TMX4, Thioredoxin-related transmembrane protein 4, Homo sapiens [Q9H1E5] (entries 1 to 236 of 709)

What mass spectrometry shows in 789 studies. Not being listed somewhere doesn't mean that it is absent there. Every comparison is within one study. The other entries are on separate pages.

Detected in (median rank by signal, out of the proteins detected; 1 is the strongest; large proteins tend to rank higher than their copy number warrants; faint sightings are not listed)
dentate gyrus	#460 of 4900 (1 study)
articular chondrocytes	#580 of 7200 (1 study)
skin tumor	#610 of 6500 (1 study)
vertebra bone marrow	#590 of 5400 (1 study)
temporal artery	#530 of 4200 (1 study)
pelvis bone marrow	#640 of 5500 (1 study)
occipital artery	#640 of 4200 (1 study)
heart left ventricle	#810 of 5500 (3 studies, 700 to 1800)
temporal cortex	#770 of 4800 (2 studies, 690 to 850)
NCI-H660 cells	#1100 of 9500 (1 study)
medulloblastoma tumor	#1100 of 8300 (1 study)
thoracic aorta	#990 of 6800 (1 study)
neutrophils	#730 of 3200 (3 studies, 640 to 1300)
olfactory mucosa	#750 of 3300 (1 study)
cortical plate	#660 of 2600 (1 study)
CD8+ T cell clones	#700 of 2800 (1 study)
muscle-tendon tissue	#720 of 3000 (1 study)
iPSC-derived neurons	#1200 of 7500 (4 studies, 870 to 1600)
skull bone marrow	#900 of 4300 (1 study)
blood	#800 of 3400 (1 study)
MKL-1 cells (Homo sapiens with Merkel cell polyomavirus)	#870 of 3900 (1 study)
differentiated neurons	#790 of 3200 (1 study)
CD8+ CAR-T cells	#1100 of 6400 (1 study)
CD4+ T cells	#1300 of 7700 (3 studies, 1200 to 2200)
Flp-In T-REx 293 cells	#1300 of 8300 (1 study)
LX-2 cells	#1300 of 7300 (2 studies, 940 to 1600)
sperm	#850 of 3300 (8 studies, middle half 500 to 1100)
CD4+ CAR-T cells	#1100 of 5100 (1 study)
right atrial appendage	#930 of 3900 (1 study)
BE(2)-C cells	#1300 of 7400 (1 study)
Merkel cell carcinoma xenograft tumor (Homo sapiens with Mus musculus)	#1600 of 11000 (1 study)
JJN-3 cells	#1400 of 8400 (1 study)
right ventricle myocardium	#790 of 2600 (1 study)
cultured adipocytes	#1200 of 6000 (1 study)
blood neutrophils	#1000 of 3900 (8 studies, middle half 950 to 1100)
diffuse intrinsic pontine glioma cells	#830 of 2600 (1 study)
iPSC-derived dopaminergic neurons	#1500 of 8800 (1 study)
testis	#1000 of 3900 (2 studies, 1000 to 1100)
cholangiocytes	#1500 of 7500 (1 study)
skin organoid epidermis	#1400 of 7100 (1 study)
brainstem	#1100 of 4000 (1 study)
ovary	#1000 of 3600 (2 studies, 810 to 1300)
medulloblastoma	#1500 of 7700 (2 studies, 1000 to 2100)
interventricular septum	#1300 of 5400 (1 study)
T cells	#1100 of 4200 (6 studies, 650 to 2800)
sputum	#900 of 2600 (1 study)
pelvis	#1300 of 5400 (1 study)
glomeruli	#1100 of 3800 (2 studies)
vertebra	#1400 of 5700 (1 study)
placenta	#920 of 2500 (1 study)
CD8+ T cells	#910 of 2400 (2 studies, 700 to 1100)
iPSC-derived midbrain dopaminergic neurons	#1600 of 6800 (2 studies, 1100 to 2000)
mitral valve	#1000 of 3000 (1 study)
SNU-387 cells	#1500 of 6300 (2 studies, 730 to 2300)
bile duct	#1300 of 4600 (1 study)
EA.hy926 cells	#1700 of 7900 (2 studies, 940 to 2500)
substantia nigra	#1400 of 5000 (2 studies, 1200 to 1600)
OVCAR-3 cells	#1800 of 8700 (2 studies, 900 to 2700)
cerebral cortex	#1500 of 5500 (5 studies, 940 to 2800)
adrenal gland	#1600 of 6300 (3 studies, 840 to 1900)
T24 cells	#1600 of 6400 (2 studies, 1300 to 1900)
olfactory bulb	#1200 of 3300 (1 study)
pheochromocytoma cells	#1200 of 3600 (1 study)
left ventricle	#1400 of 5000 (5 studies, 970 to 2500)
epidermis	#1000 of 2600 (1 study)
neural stem cells	#1900 of 8400 (2 studies, 1600 to 2100)
bone marrow	#1300 of 3800 (2 studies)
retina	#1300 of 4100 (2 studies, 760 to 1900)
regulatory T cells	#1100 of 3100 (1 study)
leukemic stem/progenitor cells	#1800 of 7800 (1 study)
myocardium	#1100 of 2800 (1 study)
pancreatic cancer cells	#1600 of 5900 (2 studies, 800 to 2400)
naive T cells	#1600 of 5400 (1 study)
thyroid gland	#1400 of 4100 (2 studies, 1300 to 1400)
pancreatic islets	#1600 of 5200 (2 studies, 1100 to 2000)
type 2 skeletal muscle fibers	#950 of 1900 (1 study)
paraganglioma	#1300 of 3500 (1 study)
monocytes	#1100 of 2600 (2 studies, 980 to 1200)
NCI-H929 cells	#2000 of 8500 (1 study)
OMM2.3 cells	#1300 of 3300 (1 study)
brain	#1600 of 4900 (4 studies, 610 to 2100)
CD4+CCR6+ T cells	#1600 of 5000 (1 study)
intermediate monocytes	#1400 of 4100 (1 study)
cardiac microtissue	#1300 of 3300 (1 study)
brown adipocytes	#1200 of 3100 (1 study)
iris	#1200 of 2800 (1 study)
peripheral blood mononuclear cells	#1800 of 5900 (5 studies, 970 to 3900)
LGG275 astrocytoma cells	#1700 of 5300 (1 study)
A375R cells	#1700 of 5600 (1 study)
monocytes (Homo sapiens with Zika virus)	#1200 of 2800 (1 study)
femoral artery	#1400 of 3600 (1 study)
heart	#1200 of 2800 (5 studies, 720 to 1900)
iPSC-derived astrocytes	#1900 of 6800 (4 studies, 1400 to 2500)
appendix	#1000 of 2000 (1 study)
granulosa cells	#1600 of 4600 (3 studies, 1000 to 2100)
small airway	#1200 of 2600 (1 study)
anterior lens capsule	#1700 of 5500 (1 study)
glioblastoma cells	#1900 of 6400 (5 studies, 1600 to 4000)
skin mast cells	#1300 of 2900 (1 study)
memory T cells	#1800 of 5500 (1 study)
chronic lymphocytic leukemia cells	#1500 of 3800 (3 studies, 730 to 1500)
cardiac endothelial cells	#2200 of 8400 (1 study)
SK-OV-3 cells	#1700 of 4900 (1 study)
cerebellum	#1500 of 3700 (5 studies, 860 to 2100)
liver endothelial cells	#2200 of 8400 (1 study)
kidney endothelial cells	#2200 of 8500 (1 study)
ventricular zone	#1200 of 2600 (1 study)
subcutaneous adipose tissue	#1500 of 3900 (3 studies, 740 to 2200)
left ventricle myocardium	#1300 of 2700 (2 studies, 620 to 1900)
mobilized peripheral blood CD34+ cells	#2200 of 8300 (1 study)
neurons	#1800 of 5800 (1 study)
lung endothelial cells	#2200 of 8500 (1 study)
B cells	#1100 of 2000 (1 study)
conventional CD4+ T cells	#1300 of 3000 (1 study)
aortic endothelial cells	#2300 of 8600 (1 study)
iPSC-derived podocytes	#1400 of 3400 (1 study)
WaGa cells (Homo sapiens with Merkel cell polyomavirus)	#1600 of 4200 (1 study)
BJ fibroblasts	#1200 of 2500 (1 study)
HBLAK cells	#1200 of 2400 (1 study)
breast	#2100 of 7300 (1 study)
skin	#1500 of 3600 (6 studies, 720 to 2300)
pluripotent stem cells	#1900 of 5600 (1 study)
liver metastasis	#2100 of 7000 (1 study)
NIH:OVCAR-3 cells	#1800 of 4900 (1 study)
transplanted colon organoids	#1700 of 4700 (1 study)
PeTa cells	#1500 of 3700 (1 study)
type 1 skeletal muscle fibers	#1100 of 1900 (1 study)
ES-2 cells	#1800 of 4800 (1 study)
colorectal tumor	#2300 of 8000 (2 studies, 1900 to 2700)
glioblastoma stem cells	#1400 of 2900 (2 studies, 1100 to 1600)
skeletal muscle	#1300 of 2600 (10 studies, middle half 1100 to 1400)
carotid artery	#1200 of 2200 (1 study)
PEO1 cells	#2000 of 6300 (1 study)
parietal cortex	#1600 of 3700 (1 study)
HUVEC	#2200 of 7500 (4 studies, 1900 to 3600)
CD3+ T cells	#1400 of 3100 (1 study)
metastatic pancreatic ductal adenocarcinoma tumor	#2200 of 7000 (1 study)
ReN-derived astrocytes	#1200 of 2300 (1 study)
AML blasts	#2000 of 5800 (2 studies)
TT cells	#2300 of 8100 (1 study)
SK-MEL-2 cells	#2100 of 6600 (1 study)
dermal fibroblasts	#2000 of 5800 (7 studies, 1600 to 3700)
brain endothelial cells	#2400 of 8500 (1 study)
HMy2.C1R cells	#2300 of 7700 (1 study)
synovial fibroblasts	#2100 of 6000 (1 study)
AML cells	#2100 of 6000 (3 studies, 940 to 4600)
craniopharyngioma	#1600 of 3600 (1 study)
telencephalic organoids	#2100 of 5900 (1 study)
bone marrow mesenchymal stromal cells	#1900 of 4800 (2 studies, 1100 to 2600)
LNCaP cells	#2100 of 6300 (5 studies, 1900 to 3000)
hepatic stellate cells	#2200 of 6400 (1 study)
HEK293A cells	#1800 of 4400 (1 study)
hTERT-BJ-5ta fibroblasts	#1300 of 2300 (1 study)
MOLM-13 cells	#2100 of 5800 (3 studies, 1500 to 3200)
blood outgrowth endothelial cells	#2500 of 8300 (1 study)
pancreatic neuroendocrine neoplasm	#2300 of 7000 (1 study)
LPS141 cells	#2200 of 6600 (1 study)
A375 cells	#2100 of 6000 (13 studies, middle half 2000 to 2800)
infrarenal aorta	#1300 of 2300 (1 study)
exocrine pancreas parenchyma	#2100 of 5900 (1 study)
T-REx-293 cells	#2600 of 8900 (1 study)
2-cell embryo	#2200 of 6100 (1 study)
iPSC-derived cardiac cells	#2300 of 6800 (1 study)
fibroblasts	#1900 of 4700 (4 studies, 1500 to 2900)
cortical neurons	#1300 of 2200 (1 study)
gingival fibroblasts (Homo sapiens with Human alphaherpesvirus 1)	#2000 of 5200 (1 study)
cerebral organoids	#2400 of 7200 (4 studies, 1500 to 4200)
frontal cortex	#1800 of 3900 (4 studies, 1500 to 3700)
mature monocyte-derived dendritic cells	#1700 of 3800 (1 study)
B-ALL cells	#1200 of 1800 (1 study)
double-positive cells	#2200 of 5800 (1 study)
white matter	#2400 of 6900 (1 study)
meninges	#1600 of 3100 (1 study)
ovarian tumor	#2500 of 7300 (3 studies, 2200 to 3900)
iPSC-derived cardiomyocytes	#2300 of 6400 (4 studies, 1500 to 3000)
exocrine pancreas	#2200 of 5800 (2 studies, 2100 to 2400)
monocyte-derived macrophages	#2200 of 5700 (6 studies, 1600 to 3200)
COR-L24 cells	#2700 of 8500 (1 study)
JHOC-5 cells	#2400 of 6900 (2 studies, 2200 to 2600)
SH-SY5Y cells	#2600 of 8000 (10 studies, middle half 1700 to 3400)
soleus muscle	#2000 of 4700 (2 studies, 1000 to 3000)
peripheral blood leukocytes	#1900 of 4100 (1 study)
aortic valve	#1800 of 3800 (1 study)
skull	#1900 of 4200 (2 studies, 1500 to 2300)
low-density neutrophils	#1700 of 3200 (1 study)
NCI-H2030 cells	#2200 of 5600 (2 studies, 890 to 3500)
MCF10A cells	#2400 of 6300 (7 studies, 1400 to 4300)
liver sinusoidal endothelial cells	#2500 of 6800 (1 study)
kidney	#1800 of 3600 (4 studies, 1400 to 2000)
mesenchymal stem cells	#1700 of 3000 (2 studies, 1000 to 2300)
iPSC-derived cortical neurons	#2200 of 5500 (2 studies, 2000 to 2400)
cultured breast cell line	#2500 of 6900 (1 study)
lung microvascular endothelial cells	#2000 of 4600 (1 study)
teratoma	#1800 of 3400 (1 study)
cardiac fibroblasts	#1900 of 3900 (1 study)
hepatocytes	#2200 of 5100 (3 studies, 2000 to 2700)
pancreatic cancer cell lines	#1800 of 3500 (1 study)
pancreas	#2400 of 6300 (2 studies, 1700 to 3100)
Mast97 cells	#2900 of 8700 (1 study)
HFF-1 cells (Homo sapiens with Human betaherpesvirus 5)	#2200 of 5100 (1 study)
gingival crevicular fluid (Homo sapiens with microbial community)	#1500 of 2500 (1 study)
occipital cortex	#1900 of 3800 (1 study)
DLD-1 cells	#2900 of 8900 (3 studies, 2700 to 3700)
NB1 cells	#2800 of 8300 (2 studies, 1600 to 4100)
platelets	#1900 of 3800 (2 studies, 1800 to 2000)
bronchoalveolar lavage fluid	#2100 of 4600 (1 study)
iPSC-derived macrophages	#2600 of 7200 (2 studies, 2100 to 3200)
kidney organoids	#2000 of 4200 (1 study)
cardiac organoids	#2300 of 5200 (2 studies, 1900 to 2600)
skeletal muscle fibers	#1500 of 2200 (3 studies, 730 to 1600)
premotor cortex	#1900 of 3700 (1 study)
skin fibroblasts	#2100 of 4400 (7 studies, 1200 to 5600)
SK-N-BE(2) cells	#2600 of 6600 (2 studies, 1800 to 3300)
adipose tissue mast cells	#1700 of 3000 (1 study)
peripheral blood AML blasts	#2400 of 5500 (1 study)
brain organoids (Homo sapiens with Oropouche virus)	#2300 of 5200 (1 study)
colorectal adenoma	#2300 of 5200 (2 studies, 2200 to 2400)
prostate cancer organoids	#2700 of 7100 (1 study)
primary hepatocytes	#2400 of 5400 (2 studies, 2300 to 2400)
peripheral blood leukemia cells	#2400 of 5600 (3 studies, 2300 to 2400)
naive B cells	#1900 of 3300 (2 studies, 1100 to 2600)
prostate tumor orthograft (Homo sapiens with Mus musculus)	#1700 of 2700 (1 study)
synovial membrane	#2700 of 7000 (1 study)
HEK293 cells	#2800 of 7100 (27 studies, middle half 2400 to 4000)
RH36 cells	#2100 of 4300 (1 study)
neuroepithelial stem cells	#1900 of 3200 (1 study)
breast tumor	#2200 of 4600 (3 studies, 1900 to 4200)
germinal vesicle oocytes	#2600 of 6000 (1 study)
naive pluripotent stem cells	#2200 of 4300 (1 study)
A549-ACE2 cells (Homo sapiens with Severe acute respiratory syndrome coronavirus 2)	#2500 of 5700 (1 study)
induced hepatocytes	#2500 of 5900 (1 study)
HFF-1 cells	#2400 of 5400 (3 studies, 2200 to 3000)
sonicate fluid	#1700 of 2700 (1 study)
SaOS-2 cells	#2400 of 5400 (2 studies, 2100 to 2800)
THP-1 macrophages	#2500 of 5500 (2 studies, 2100 to 2900)
cytotrophoblast progenitor cells	#1800 of 2900 (1 study)